## Proteome changes in Saccharomyces cerevisiae Ethanol Red grown anaerobically at 12 °C versus 30 °C

The bioethanol yeast Ethanol Red was grown in anaerobic chemostats at a fixed specific growth rate, either at the sub-optimal temperature of 12 °C or at 30 °C. Because the growth rate is held constant, differences reflect long-term acclimation to cold rather than a shock or slower growth. Cold is known to make membranes more rigid, which cells counter by remodelling lipids.

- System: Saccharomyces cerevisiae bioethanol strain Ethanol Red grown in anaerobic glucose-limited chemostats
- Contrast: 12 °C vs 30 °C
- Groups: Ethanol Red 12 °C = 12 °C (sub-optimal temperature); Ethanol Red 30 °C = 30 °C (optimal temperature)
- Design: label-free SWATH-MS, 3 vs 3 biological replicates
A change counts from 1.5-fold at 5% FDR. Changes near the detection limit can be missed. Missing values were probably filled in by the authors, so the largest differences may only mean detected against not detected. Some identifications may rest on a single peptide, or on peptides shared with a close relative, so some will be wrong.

Of 896 proteins tested, 111 were higher and 112 lower in “Ethanol Red 12 °C” than in “Ethanol Red 30 °C”.

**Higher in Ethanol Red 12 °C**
- INO1 – Inositol-3-phosphate synthase [P11986] [30x]
- RPS1B – Small ribosomal subunit protein eS1B [P23248] [25x]
- OLE1 – Acyl-CoA desaturase 1 [P21147] [21x]
- MIS1 – C-1-tetrahydrofolate synthase, mitochondrial [P09440] [19x]
- ERG2 – C-8 sterol isomerase ERG2 [P32352] [11x]
- ERG28 – Ergosterol biosynthetic protein 28 [P40030] [10x]
- DSE4 – Glucan endo-1,3-beta-D-glucosidase 1 [P53753] [10x]
- URM1 – Ubiquitin-related modifier 1 [P40554] [10x]
- ERG12 – Mevalonate kinase [P07277] [9.1x]
- PMA1 – Plasma membrane ATPase 1 [P05030] [9.1x]
- ACB1 – Acyl-CoA-binding protein [P31787] [8.1x]
- EXG1 – Glucan 1,3-beta-glucosidase I/II [P23776] [7.6x]
- GET4 – Golgi to ER traffic protein 4 [Q12125] [6.3x]
- GSY1 – Glycogen [starch] synthase isoform 1 [P23337] [6.3x]
- PRE4 – Proteasome subunit beta type-7 [P30657] [6.3x]
- KTR1 – Alpha-1,2 mannosyltransferase KTR1 [P27810] [6x]
- RPN3 – 26S proteasome regulatory subunit RPN3 [P40016] [5.8x]
- ARF1 – ADP-ribosylation factor 1 [P11076] [5.8x]
- RPL18B – Large ribosomal subunit protein eL18B [P0CX50] [5.6x]
- SAH1 – Adenosylhomocysteinase [P39954] [5.6x]
- SEC61 – Protein transport protein SEC61 [P32915] [5.3x]
- ERG11 – Lanosterol 14-alpha demethylase CYP51 [P10614] [5.2x]
- RPL3 – Large ribosomal subunit protein uL3 [P14126] [5.1x]
- ERG20 – Farnesyl pyrophosphate synthase [P08524] [5x]
- MAL12 – Alpha-glucosidase MAL12 [P53341] [4.9x]
- EMC2 – ER membrane protein complex subunit 2 [P47133] [4.9x]
- RPL16A – Large ribosomal subunit protein uL13A [P26784] [4.9x]
- ERG1 – Squalene epoxidase ERG1 [P32476] [4.8x]
- ELO3 – Fatty acid elongase 3 [P40319] [4.7x]
- RPL15A – Large ribosomal subunit protein eL15A [P05748] [4.6x]
- CBF5 – H/ACA ribonucleoprotein complex subunit CBF5 [P33322] [4.6x]
- RPS11B – Small ribosomal subunit protein uS17B [P0CX48] [4.5x]
- HRR25 – Casein kinase I homolog HRR25 [P29295] [4.4x]
- ERV29 – ER-derived vesicles protein ERV29 [P53337] [4.4x]
- FPR2 – Peptidyl-prolyl cis-trans isomerase FPR2 [P32472] [4.3x]
- DOA1 – Protein DOA1 [P36037] [4.1x]
- RPS4B – Small ribosomal subunit protein eS4B [P0CX36] [4x]
- RSC8 – Chromatin structure-remodeling complex protein RSC8 [P43609] [4x]
- FAS1 – Fatty acid synthase subunit beta [P07149] [4x]
- PET18 – Protein PET18 [P25362] [3.9x]
- RPL1B – Large ribosomal subunit protein uL1B [P0CX44] [3.9x]
- NPL3 – Serine/arginine (SR)-type shuttling mRNA binding protein NPL3 [Q01560] [3.8x]
- NOP56 – Nucleolar protein 56 [Q12460] [3.8x]
- RPL16B – Large ribosomal subunit protein uL13B [P26785] [3.8x]
- CSE1 – Importin alpha re-exporter [P33307] [3.7x]
- CCT3 – T-complex protein 1 subunit gamma [P39077] [3.7x]
- WRS1 – Tryptophan--tRNA ligase, cytoplasmic [Q12109] [3.6x]
- BNA3 – Probable kynurenine--oxoglutarate transaminase BNA3 [P47039] [3.6x]
- HRI1 – Protein HRI1 [Q05905] [3.6x]
- RPL35B – Large ribosomal subunit protein uL29B [P0CX85] [3.6x]
- YDL086W – Putative carboxymethylenebutenolidase [Q07505] [3.5x]
- LYS9 – Saccharopine dehydrogenase [NADP(+), L-glutamate-forming] [P38999] [3.5x]
- RPL8A – Large ribosomal subunit protein eL8A [P17076] [3.5x]
- SEC53 – Phosphomannomutase [P07283] [3.5x]
- ERG27 – 3-keto-steroid reductase ERG27 [Q12452] [3.5x]
- DYS1 – Deoxyhypusine synthase [P38791] [3.4x]
- ELP2 – Elongator complex protein 2 [P42935] [3.4x]
- NIP1 – Eukaryotic translation initiation factor 3 subunit C [P32497] [3.3x]
- ERG25 – C-4 methylsterol oxidase ERG25 [P53045] [3.3x]
- RPL25 – Large ribosomal subunit protein uL23 [P04456] [3.3x]
- SAC1 – Phosphatidylinositol-3-phosphatase SAC1 [P32368] [3.2x]
- BRX1 – Ribosome biogenesis protein BRX1 [Q08235] [3.2x]
- APE1 – Vacuolar aminopeptidase 1 [P14904] [3.2x]
- FAS2 – Fatty acid synthase subunit alpha [P19097] [3.2x]
- HSC82 – ATP-dependent molecular chaperone HSC82 [P15108] [3.2x]
- EMP24 – Endosomal protein P24B [P32803] [3.1x]
- BGL2 – Glucan 1,3-beta-glucosidase [P15703] [3x]
- TDH2 – Glyceraldehyde-3-phosphate dehydrogenase 2 [P00358] [3x]
- ARX1 – Probable metalloprotease ARX1 [Q03862] [3x]
- TUP1 – General transcriptional corepressor TUP1 [P16649] [3x]
- RPN6 – 26S proteasome regulatory subunit RPN6 [Q12377] [3x]
- ERG13 – Hydroxymethylglutaryl-CoA synthase [P54839] [2.9x]
- ERV25 – Endoplasmic reticulum vesicle protein 25 [P54837] [2.9x]
- WBP1 – Dolichyl-diphosphooligosaccharide--protein glycosyltransferase subunit WBP1 [P33767] [2.9x]
- THS1 – Threonine--tRNA ligase, cytoplasmic [P04801] [2.8x]
- SCP160 – Protein SCP160 [P06105] [2.8x]
- PUP2 – Proteasome subunit alpha type-5 [P32379] [2.8x]
- SEC27 – Coatomer subunit beta' [P41811] [2.7x]
- RPL28 – Large ribosomal subunit protein uL15 [P02406] [2.7x]
- RPL20B – Large ribosomal subunit protein eL20B [P0CX24] [2.7x]
- RHO1 – GTP-binding protein RHO1 [P06780] [2.7x]
- YPT1 – GTP-binding protein YPT1 [P01123] [2.6x]
- ERG9 – Squalene synthase ERG9 [P29704] [2.6x]
- RCK2 – Serine/threonine-protein kinase RCK2 [P38623] [2.6x]
- DED1 – ATP-dependent RNA helicase DED1 [P06634] [2.6x]
- YER156C – MYG1 protein YER156C [P40093] [2.6x]
- RPS31 – Ubiquitin-ribosomal protein eS31 fusion protein [P05759] [2.5x]
- SLA2 – Protein SLA2 [P33338] [2.5x]
- ERG6 – Sterol 24-C-methyltransferase ERG6 [P25087] [2.5x]
- RPL21A – Large ribosomal subunit protein eL21A [Q02753] [2.5x]
- ERG26 – Sterol-4-alpha-carboxylate 3-dehydrogenase ERG26, decarboxylating [P53199] [2.5x]
- RPL17A – Large ribosomal subunit protein uL22A [P05740] [2.5x]
- URA2 – Multifunctional protein URA2 [P07259] [2.5x]
- TSA1 – Peroxiredoxin TSA1 [P34760] [2.4x]
- RPL7A – Large ribosomal subunit protein uL30A [P05737] [2.4x]
- NOP58 – Nucleolar protein 58 [Q12499] [2.4x]
- ALD6 – Magnesium-activated aldehyde dehydrogenase, cytosolic [P54115] [2.4x]
- BFR1 – Nuclear segregation protein BFR1 [P38934] [2.4x]
- STO1 – Nuclear cap-binding protein complex subunit 1 [P34160] [2.4x]
- YEF3 – Elongation factor 3A [P16521] [2.3x]
- PDI1 – Protein disulfide-isomerase [P17967] [2.3x]
- ACS2 – Acetyl-coenzyme A synthetase 2 [P52910] [2.2x]
- GDI1 – Rab GDP-dissociation inhibitor [P39958] [2.2x]
- GPH1 – Glycogen phosphorylase [P06738] [2.2x]
- GLC3 – 1,4-alpha-glucan-branching enzyme [P32775] [2.2x]
- RPL5 – Large ribosomal subunit protein uL18 [P26321] [2.2x]
- YDR341C – Arginine--tRNA ligase, cytoplasmic [Q05506] [2.2x]
- GDH1 – NADP-specific glutamate dehydrogenase 1 [P07262] [2.2x]
- YPT32 – GTP-binding protein YPT32/YPT11 [P51996] [2.2x]
- RPS1A – Small ribosomal subunit protein eS1A [P33442] [2.1x]
- GND1 – 6-phosphogluconate dehydrogenase, decarboxylating 1 [P38720] [2x]

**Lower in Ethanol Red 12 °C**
- ATP15 – ATP synthase subunit epsilon, mitochondrial [P21306] [35x]
- YNR071C – Uncharacterized isomerase YNR071C [P53757] [35x]
- BDH1 – (R,R)-butanediol dehydrogenase [P39714] [17x]
- COX6 – Cytochrome c oxidase subunit 6, mitochondrial [P00427] [14x]
- TOM20 – Mitochondrial import receptor subunit TOM20 [P35180] [13x]
- GDH3 – NADP-specific glutamate dehydrogenase 2 [P39708] [13x]
- RPS21B – Small ribosomal subunit protein eS21B [Q3E754] [12x]
- HBN1 – Putative nitroreductase HBN1 [Q96VH4] [12x]
- KGD2 – Dihydrolipoyllysine-residue succinyltransferase component of 2-oxoglutarate dehydrogenase complex, mitochondrial [P19262] [9.6x]
- ALD3 – Aldehyde dehydrogenase [NAD(P)+] 2 [P54114] [9.1x]
- RPS21A – Small ribosomal subunit protein eS21A [P0C0V8] [8.7x]
- HSP31 – Glutathione-independent glyoxalase HSP31 [Q04432] [8.5x]
- PDX1 – Pyruvate dehydrogenase complex protein X component, mitochondrial [P16451] [7.8x]
- ATP5 – ATP synthase subunit 5, mitochondrial [P09457] [7.8x]
- URA1 – Dihydroorotate dehydrogenase (fumarate) [Q7Z894] [7.6x]
- CAP1 – F-actin-capping protein subunit alpha [P28495] [7.4x]
- CCS1 – Superoxide dismutase 1 copper chaperone [P40202] [7.1x]
- RDL1 – Thiosulfate:glutathione sulfurtransferase [Q12305] [6.9x]
- HPT1 – Hypoxanthine-guanine phosphoribosyltransferase [Q04178] [6.9x]
- MPM1 – Mitochondrial peculiar membrane protein 1 [P40364] [6.7x]
- DLD1 – D-lactate dehydrogenase [cytochrome] 1, mitochondrial [P32891] [6.4x]
- ATP3 – ATP synthase subunit gamma, mitochondrial [P38077] [6.1x]
- ARG8 – Acetylornithine aminotransferase, mitochondrial [P18544] [5.6x]
- SHM1 – Serine hydroxymethyltransferase, mitochondrial [P37292] [5.5x]
- GUT2 – Glycerol-3-phosphate dehydrogenase, mitochondrial [P32191] [5.5x]
- ATP16 – ATP synthase subunit delta, mitochondrial [Q12165] [5.5x]
- ALD5 – Aldehyde dehydrogenase 5, mitochondrial [P40047] [5.5x]
- GRX1 – Glutaredoxin-1 [P25373] [5.5x]
- ADH3 – Alcohol dehydrogenase 3, mitochondrial [P07246] [5.3x]
- GRX8 – Glutaredoxin-8 [Q05926] [5.2x]
- YDL124W – NADPH-dependent alpha-keto amide reductase [Q07551] [5.1x]
- MDH1 – Malate dehydrogenase, mitochondrial [P17505] [5.1x]
- MXR1 – Peptide methionine sulfoxide reductase [P40029] [5x]
- QCR2 – Cytochrome b-c1 complex subunit 2, mitochondrial [P07257] [5x]
- UTR4 – Enolase-phosphatase E1 [P32626] [4.9x]
- COR1 – Cytochrome b-c1 complex subunit 1, mitochondrial [P07256] [4.9x]
- UGA1 – 4-aminobutyrate aminotransferase [P17649] [4.9x]
- HMF1 – Protein HMF1 [P40037] [4.7x]
- LAT1 – Dihydrolipoyllysine-residue acetyltransferase component of pyruvate dehydrogenase complex, mitochondrial [P12695] [4.7x]
- DOG2 – 2-deoxyglucose-6-phosphate phosphatase 2 [P38773] [4.6x]
- ACH1 – Acetyl-CoA hydrolase [P32316] [4.6x]
- NFS1 – Cysteine desulfurase, mitochondrial [P25374] [4.5x]
- POR1 – Non-selective voltage-gated ion channel 1 [P04840] [4.3x]
- EIS1 – Eisosome protein 1 [Q05050] [4.3x]
- ADH2 – Alcohol dehydrogenase 2 [P00331] [4.2x]
- NTF2 – Nuclear transport factor 2 [P33331] [4.1x]
- ILV2 – Acetolactate synthase catalytic subunit, mitochondrial [P07342] [4.1x]
- BAT2 – Branched-chain-amino-acid aminotransferase, cytosolic [P47176] [4.1x]
- ARG1 – Argininosuccinate synthase [P22768] [4.1x]
- RPN10 – 26S proteasome regulatory subunit RPN10 [P38886] [4.1x]
- ATX1 – Copper chaperone ATX1 [P38636] [3.9x]
- GOR1 – Glyoxylate reductase 1 [P53839] [3.9x]
- ALT1 – Alanine aminotransferase, mitochondrial [P52893] [3.9x]
- TDH1 – Glyceraldehyde-3-phosphate dehydrogenase 1 [P00360] [3.9x]
- ATP4 – ATP synthase subunit 4, mitochondrial [P05626] [3.9x]
- CIT1 – Citrate synthase, mitochondrial [P00890] [3.8x]
- LEU4 – 2-isopropylmalate synthase [P06208] [3.8x]
- SSC1 – Import motor subunit, mitochondrial [P0CS91] [3.8x]
- HEM1 – 5-aminolevulinate synthase, mitochondrial [P09950] [3.8x]
- HYR1 – Glutathione peroxidase-like peroxiredoxin HYR1 [P40581] [3.6x]
- CYB2 – L-lactate dehydrogenase (cytochrome) [P00175] [3.6x]
- SMD3 – Small nuclear ribonucleoprotein Sm D3 [P43321] [3.6x]
- WTM1 – Transcriptional modulator WTM1 [Q12363] [3.5x]
- PDB1 – Pyruvate dehydrogenase E1 component subunit beta, mitochondrial [P32473] [3.4x]
- ALD4 – Potassium-activated aldehyde dehydrogenase, mitochondrial [P46367] [3.4x]
- PDH1 – Probable 2-methylcitrate dehydratase [Q12428] [3.4x]
- FRD1 – Fumarate reductase 1 [P32614] [3.3x]
- CIR1 – Probable electron transfer flavoprotein subunit beta [P42940] [3.3x]
- GUK1 – Guanylate kinase [P15454] [3.3x]
- NNR1 – NAD(P)H-hydrate epimerase [P40165] [3.2x]
- CPA2 – Carbamoyl phosphate synthase arginine-specific large chain [P03965] [3.1x]
- ATP7 – ATP synthase subunit d, mitochondrial [P30902] [3.1x]
- FAA1 – Long-chain-fatty-acid--CoA ligase 1 [P30624] [3.1x]
- AIM45 – Probable electron transfer flavoprotein subunit alpha, mitochondrial [Q12480] [2.9x]
- RPE1 – Ribulose-phosphate 3-epimerase [P46969] [2.8x]
- ATP2 – ATP synthase subunit beta, mitochondrial [P00830] [2.8x]
- YJL068C – S-formylglutathione hydrolase [P40363] [2.7x]
- DCS2 – Inactive diphosphatase DCS2 [Q12123] [2.7x]
- IDH1 – Isocitrate dehydrogenase [NAD] subunit 1, mitochondrial [P28834] [2.7x]
- FPR1 – FK506-binding protein 1 [P20081] [2.6x]
- LYS4 – Homoaconitase, mitochondrial [P49367] [2.6x]
- ARG3 – Ornithine carbamoyltransferase [P05150] [2.6x]
- TUF1 – Elongation factor Tu, mitochondrial [P02992] [2.6x]
- ACO1 – Aconitate hydratase, mitochondrial [P19414] [2.5x]
- PFY1 – Profilin [P07274] [2.5x]
- PRX1 – Peroxiredoxin PRX1, mitochondrial [P34227] [2.5x]
- CAT2 – Carnitine O-acetyltransferase, mitochondrial [P32796] [2.4x]
- YML079W – Uncharacterized protein YML079W [Q03629] [2.4x]
- ANB1 – Eukaryotic translation initiation factor 5A-2 [P19211] [2.4x]
- TMA19 – Translationally-controlled tumor protein homolog [P35691] [2.3x]
- HOM2 – Aspartate-semialdehyde dehydrogenase [P13663] [2.3x]
- PNC1 – Nicotinamidase [P53184] [2.3x]
- HSP78 – Heat shock protein 78, mitochondrial [P33416] [2.3x]
- MET3 – Sulfate adenylyltransferase [P08536] [2.3x]
- ARG5,6 – Protein ARG5,6, mitochondrial [Q01217] [2.2x]
- IMD3 – Inosine-5'-monophosphate dehydrogenase 3 [P50095] [2.2x]
- ILV6 – Acetolactate synthase small subunit, mitochondrial [P25605] [2.2x]
- PIL1 – Sphingolipid long chain base-responsive protein PIL1 [P53252] [2.1x]
- GLK1 – Glucokinase-1 [P17709] [2.1x]
- TDH3 – Glyceraldehyde-3-phosphate dehydrogenase 3 [P00359] [2.1x]
- HSP60 – Heat shock protein 60, mitochondrial [P19882] [2x]
- LEU2 – 3-isopropylmalate dehydrogenase [P04173] [2x]
- LSC1 – Succinate--CoA ligase [ADP-forming] subunit alpha, mitochondrial [P53598] [2x]
- GCV3 – Glycine cleavage system H protein, mitochondrial [P39726] [2x]
- KGD1 – 2-oxoglutarate dehydrogenase, mitochondrial [P20967] [1.9x]
- YNR034W-A – Uncharacterized protein YNR034W-A [Q3E841] [1.9x]
- HXK1 – Hexokinase-1 [P04806] [1.9x]
- ILV1 – Threonine dehydratase, mitochondrial [P00927] [1.8x]
- SDH1 – Succinate dehydrogenase [ubiquinone] flavoprotein subunit, mitochondrial [Q00711] [1.8x]
- LSP1 – Sphingolipid long chain base-responsive protein LSP1 [Q12230] [1.8x]
- HSP104 – Heat shock protein 104 [P31539] [1.8x]
- HNT1 – Adenosine 5'-monophosphoramidase HNT1 [Q04344] [1.7x]

The acyl-CoA desaturase OLE1, inositol-3-phosphate synthase INO1 and many ergosterol biosynthesis enzymes (ERG1, ERG2, ERG11, ERG12, ERG20, ERG28) are higher at 12 °C, consistent with membrane lipid remodelling in the cold. Numerous mitochondrial proteins, including ATP synthase subunits, COX6 and TOM20, are lower. Because such shifts involve whole membrane compartments, part of the change may reflect differences in how membranes were extracted.